== Tc00.1047053509003.40 (Calpain-like cysteine peptidase, putative), Trypanosoma cruzi ==

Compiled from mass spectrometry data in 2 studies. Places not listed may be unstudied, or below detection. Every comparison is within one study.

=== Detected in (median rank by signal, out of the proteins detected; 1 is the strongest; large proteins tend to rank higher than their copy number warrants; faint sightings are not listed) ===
- trypomastigotes; no. 1100 of 3400 (1 study)
- cultured cells; no. 2300 of 3300 (1 study)
- epimastigotes; no. 3400 of 7500 (1 study)

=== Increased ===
- amastigotes vs epimastigotes, in Trypanosoma cruzi Sylvio X10 amastigotes purified from infected H9-C2 cardiomyocyte cultures vs Trypanosoma cruzi Sylvio X10 epimastigotes from axenic culture: 1.8-fold (n=4)
- cell-derived trypomastigotes vs epimastigotes, in Trypanosoma cruzi Sylvio X10 cell culture-derived trypomastigotes from infected H9-C2 cardiomyocyte cultures vs Trypanosoma cruzi Sylvio X10 epimastigotes from axenic culture: 3-fold (n=4)